== Homo sapiens SDC3 Syndecan-3 ==

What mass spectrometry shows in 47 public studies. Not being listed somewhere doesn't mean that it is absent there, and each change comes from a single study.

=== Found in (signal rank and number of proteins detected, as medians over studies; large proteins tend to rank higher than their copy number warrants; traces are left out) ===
midbrain organoids: no. 1200 of 2500 (1 study)
iPSC-derived cortical neurons: no. 1800 of 4600 (1 study)
iPSC-derived midbrain dopaminergic neurons: no. 2700 of 6800 (2 studies, 1400 to 3900)
cerebral organoids: no. 2900 of 6800 (2 studies, 2700 to 3100)
MRC-5 cells: no. 2800 of 5900 (1 study)
kidney organoids: no. 2300 of 3500 (1 study)
induced neurons: no. 3500 of 7800 (2 studies, 3300 to 3800)
iPSC-derived neural cells: no. 3700 of 8300 (1 study)
hippocampal graft (Homo sapiens with Mus musculus): no. 3700 of 7600 (1 study)
MRC-5 cells (Homo sapiens with Simian adenovirus Y25 with Severe acute respiratory syndrome coronavirus 2): no. 3300 of 5900 (1 study)
differentiated neural progenitor cells: no. 3400 of 5900 (1 study)
cortical organoids: no. 3800 of 6100 (1 study)
iPSC-derived neurons: no. 4200 of 7500 (2 studies, 4000 to 4400)
TIG-3 cells: no. 4400 of 6700 (1 study)
proximal tubular epithelial cells: no. 4300 of 6400 (1 study)
HFFF-TERT fibroblasts: no. 4700 of 7000 (1 study)
lentoid bodies: no. 5200 of 8700 (1 study)
prefrontal cortex: no. 5600 of 8500 (1 study)
BT-20 cells: no. 5600 of 8100 (1 study)

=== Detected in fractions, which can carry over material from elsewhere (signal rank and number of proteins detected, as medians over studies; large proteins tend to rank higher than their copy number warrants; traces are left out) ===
pancreatic stellate cells, cell surface: no. 400 of 1800 (1 study)
HEK293 cells, polysome fractions 11-20: no. 610 of 2300 (1 study)

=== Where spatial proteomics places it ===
plasma membrane: HFFF2 cells, fibroblasts, HEK293 cells, SGBS preadipocytes, iNeurons

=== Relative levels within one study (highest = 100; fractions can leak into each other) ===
HCC70 cells 100, HCC1569 cells 76, HCC1187 cells 33, BT-549 cells 32, down to SK-BR-3 cells 18

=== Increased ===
cortical organoids (IDMA medium) vs undifferentiated iPSCs, in 10-week cortical organoids differentiated from human induced pluripotent stem cells vs human induced pluripotent stem cells (UCLiOO017-A-1 line): quantified only in IDMA organoid (n=3)
14 days of differentiation (PBS) vs undifferentiated, in human neural stem cells differentiated in culture for 14 days vs human neural stem cells in culture: 2.6-fold (n=3)
embryoid body differentiation vs undifferentiated stem cells, in embryoid bodies differentiated from human H9 embryonic stem cells vs human H9 embryonic stem cells: 1.4-fold (n=3)
embryoid body differentiation vs undifferentiated stem cells, in embryoid bodies differentiated from human HS980 embryonic stem cells vs human HS980 embryonic stem cells: 2.9-fold (n=3)
MG132 (from 2 h after infection) vs no MG132, in vaccinia virus infection at 12 h, in human HFFF-TERT fibroblasts: 1.5-fold (n=3)
Torin vs untreated, in quintuple ER-phagy receptor knockout, in day-12 induced neurons derived from human H9 embryonic stem cells: 1.4-fold (n=3)
day 7 of differentiation vs day 0 iPSCs, in human Ff-I01 iPSCs differentiated into hepatocyte-like cells in 2D culture: 3.6-fold (n=3)
day 9 of differentiation vs day 0 iPSCs, in human Ff-I01 iPSCs differentiated into hepatocyte-like cells in 2D culture: 4.6-fold (n=3)
day 11 of differentiation vs day 0 iPSCs, in human Ff-I01 iPSCs differentiated into hepatocyte-like cells in 2D culture: 3.5-fold (n=3)
palbociclib (7 days) vs DMSO, in serum-containing medium, in human MDA-MB-231 breast cancer cells: 5.3-fold (n=2)
palbociclib (7 days) vs DMSO, serum-free medium for the last 24 h, in human MDA-MB-231 breast cancer cells: 2.3-fold (n=3)
differentiated vs undifferentiated, wild type, in human SH-SY5Y neuroblastoma cells: quantified only in Diff WT (n=3)
day 90 vs day 60, in intact dorsal forebrain-enriched telencephalic organoids grown from human H9 embryonic stem cells: 1.8-fold (n=3)
reconditioning with whole blood vs decellularized, in tissue-engineered human veins: 1.7-fold (n=15)

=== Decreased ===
adrenocortical tumour vs normal adrenal tissue, in adrenal gland tissue from children: 1.5-fold (n=32)
goblet cells vs stem cells, in goblet cells of human colon organoids grown in vitro vs stem cells of human colon organoids grown in vitro: 1.9-fold (n=3)
covalent PIN1 inhibitor CL41 vs DMSO, in cultured human cells: 1.3-fold (n=2)
HCMV lacking UL148 and UL148D vs wild-type HCMV, in cell surface of human HF-TERT fibroblasts infected with HCMV for 72 h: 2.3-fold (n=2)
TNFα and IL-1β stimulation (14 days) vs unstimulated, in small extracellular vesicles from the supernatant of human iPSC-derived astrocytes: 2.9-fold (n=5)
imatinib-resistant ImR vs parental K562, both drug-free, in human K562 chronic myeloid leukemia cells and their imatinib-resistant derivative ImR: 1.4-fold (n=4)
hypoxia (1% O2, 48 h) vs normoxia at day 20, in iPSC-derived kidney organoids at day 20 of differentiation: 1.6-fold (n=4)
12 h after enzymatic dissociation vs undissociated monolayer, in human induced pluripotent stem cell-derived retinal pigment epithelium monolayers: 2.8-fold (n=3)
48 h after enzymatic dissociation vs undissociated monolayer, in human induced pluripotent stem cell-derived retinal pigment epithelium monolayers: 1.9-fold (n=3)
rosiglitazone vs DMSO (8 days), in in vitro differentiated human SGBS adipocytes: 1.9-fold (n=3)
10 µM TBBPA vs DMSO (8 days), in in vitro differentiated human SGBS adipocytes: 2.5-fold (n=4)
10 µM TBBPS vs DMSO (8 days), in in vitro differentiated human SGBS adipocytes: 1.7-fold (n=4)
10 µM TCBPS vs DMSO (8 days), in in vitro differentiated human SGBS adipocytes: 1.8-fold (n=4)

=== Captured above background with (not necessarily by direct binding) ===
StcE E447D pull-down vs unenriched lysate, in StcE E447D mucin pull-downs from human K562 leukemia cell lysate vs human K562 leukemia cell lysate: 1500-fold (n=3)
Ac4GalNAz-labelled pull-down vs vehicle (DMSO) pull-down, in streptavidin pull-downs of newly synthesized extracellular matrix proteins from human NCI-H358 lung carcinoma cell tumoroids: quantified only in tumoroid Ac4GalNAz (n=4)
surface-biotinylated capture vs control capture, hypoxia, in streptavidin pull-downs from patient-derived glioblastoma culture U3017MG: quantified only in Surface hypoxia (n=3)
endocytosed biotinylated capture vs control capture, hypoxia, in streptavidin pull-downs from patient-derived glioblastoma culture U3017MG: quantified only in Endocytosed hypoxia (n=3)